== ACH1, Acetyl-CoA hydrolase, Saccharomyces cerevisiae [P32316] ==

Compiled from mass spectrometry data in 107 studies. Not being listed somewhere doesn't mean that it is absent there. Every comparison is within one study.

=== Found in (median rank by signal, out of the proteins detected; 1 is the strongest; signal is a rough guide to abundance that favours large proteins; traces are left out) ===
* meiotic cells; #16 of 2600 (1 study)
* colonies; #42 of 2500 (1 study)
* cultured cells; #760 of 3000 (83 studies, middle half 170 to 1100)
* yeast bread (Triticum aestivum with Saccharomyces cerevisiae); #600 of 1400 (1 study)

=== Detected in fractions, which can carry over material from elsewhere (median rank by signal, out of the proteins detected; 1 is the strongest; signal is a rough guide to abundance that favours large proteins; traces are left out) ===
* cultured cells, mitochondria; #46 of 2600 (7 studies, 11 to 510)
* cultured cells, vacuoles; #360 of 1600 (4 studies, 170 to 540)
* cultured cells, nucleus; #560 of 3400 (1 study)
* cultured cells, crude membranes; #660 of 3500 (1 study)
* cultured cells, insoluble fraction; #690 of 3200 (2 studies, 650 to 730)
* cultured cells, 3,000 g pellet; #850 of 3900 (1 study)
* cultured cells, soluble fraction; #760 of 2700 (1 study)
* cultured cells, 1,000 g pellet; #950 of 3900 (1 study)

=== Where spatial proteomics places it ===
* mitochondrion (UniProt gives cytoplasm); yeast cells

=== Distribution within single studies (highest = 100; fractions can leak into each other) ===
* fractions of cultured cells: crude membranes 100, carbonate-washed membranes 59, whole 52, ER membranes, Rtn1 immunoisolation 28
* fractions of cultured cells: 3,000 g pellet 100, 1,000 g pellet 75, 6,000 g pellet 27

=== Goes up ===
* Saccharomyces cerevisiae cells | stationary phase vs logarithmic phase, both in YPD medium | 7.3-fold (n=2)
* wild-type Saccharomyces cerevisiae cells grown in SCD medium | tunicamycin (4 h) vs untreated | 2.1-fold (n=4)
* wild-type Saccharomyces cerevisiae cells grown in SCD medium | rpn4 deletion vs wild type, both untreated | 2-fold (n=4)
* glucose-limited chemostat cultures of Saccharomyces cerevisiae CEN.PK113-7D | two-compartment scale-down system with glucose gradients vs single well-mixed chemostat | 2-fold (n=18)
* Saccharomyces cerevisiae cells | 42 °C for 60 min vs 25 °C, wild type | 3.5-fold (n=3)
* diploid SK1 budding yeast cells | 10 h vs 0 h in sporulation medium | 1.6-fold (n=3)
* exponentially growing Saccharomyces cerevisiae W303 cells in YEPD medium at 25 °C | ubc4 deletion vs wild type | 1.3-fold (n=3)
* Saccharomyces cerevisiae whole-cell lysates from liquid culture | 48 h vs 24 h of growth, wild type | 3-fold (n=4)
* formaldehyde cross-linked total lysate (low-speed clarified) of Saccharomyces cerevisiae cells expressing Myc-tagged Tpk3 | heat stress (39 C) vs unstressed | 1.7-fold (n=3)
* Saccharomyces cerevisiae BY4741 cells | 2 h glycerol at 37°C vs glucose, wild type | 1.7-fold (n=4)
* clarified lysate of Saccharomyces cerevisiae BY4742 cells from log-phase culture | desiccated and rehydrated soluble fraction vs total lysate | 1.6-fold (n=3)
* Saccharomyces cerevisiae cells | ethanol vs glucose as carbon source, wild type | 77-fold (n=4)
* whole cells of Saccharomyces cerevisiae strain BY4741 | oleate vs glucose as carbon source | 7.1-fold (n=4)
* haploid Saccharomyces cerevisiae cells grown in SCD medium | glucose starvation in SC medium for 20 h vs exponential growth in glucose medium | 2.5-fold (n=4)
* haploid Saccharomyces cerevisiae cells grown in SCD medium | prior heat shock vs no heat shock, 1 h glucose starvation | 1.9-fold (n=4)
* haploid Saccharomyces cerevisiae cells grown in SCD medium | prior heat shock vs no heat shock, 20 h glucose starvation | 1.9-fold (n=4)

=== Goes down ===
* Saccharomyces cerevisiae chemostat cultures at dilution rate 0.2 per hour | nitrogen limitation (C/N 30) vs carbon limitation | 3.1-fold (n=2)
* Saccharomyces cerevisiae chemostat cultures at dilution rate 0.2 per hour | nitrogen limitation (C/N 50) vs carbon limitation | 5-fold (n=2)
* Saccharomyces cerevisiae chemostat cultures at dilution rate 0.2 per hour | nitrogen limitation (C/N 115) vs carbon limitation | 5.1-fold (n=2)
* Saccharomyces cerevisiae bioethanol strain Ethanol Red grown in anaerobic glucose-limited chemostats | 12 °C vs 30 °C | 4.6-fold (n=3)
* Saccharomyces cerevisiae cells grown in synthetic complete glucose medium | ups1Δ vs wild type | 1.6-fold (n=4)
* Saccharomyces cerevisiae cells | Hsf1 depletion with Msn2/Msn4 deletion vs wild type, at 37 °C for 60 min | 3.8-fold (n=2)
* Saccharomyces cerevisiae cells | 2 h recovery vs YPE growth, wild type | 2.2-fold (n=3)
* Saccharomyces cerevisiae cells grown on synthetic minimal glucose medium for 24 h | PMR1 deletion vs wild type | 1.8-fold (n=3)
* haploid Saccharomyces cerevisiae cells grown in SCD medium | antimycin A vs no antimycin A, 20 h glucose starvation | 2.4-fold (n=4)

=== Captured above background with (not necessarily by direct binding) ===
* anti-HA pull-downs from Saccharomyces cerevisiae cells grown on ethanol | HA-Gid11 pull-down vs untagged control, cells grown on ethanol | 51-fold (n=4)
* anti-FLAG pull-downs from Saccharomyces cerevisiae cells | FLAG-tagged Jlp2 pull-down vs HA-tagged Jlp2 control | 5.3-fold (n=4)
* Protein A affinity purifications from Saccharomyces cerevisiae mitochondria | Mic60-PA pull-down vs untagged wild-type control | 4.5-fold (n=4)
* Psd1-His containing complexes from mitochondria of Saccharomyces cerevisiae | Psd1-His vs untagged wild type | 5.7-fold (n=4)
* streptavidin pull-downs of biotinylated proteins from isolated mitochondria of Saccharomyces cerevisiae | intermembrane space APEX vs no APEX, wild type | 7.1-fold (n=4)

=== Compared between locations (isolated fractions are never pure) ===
* Saccharomyces cerevisiae cells expressing Elo3 bait grown in SCD complete medium | Elo3-isolated ER membranes vs whole cell lysate | 3.6-fold lower (n=3)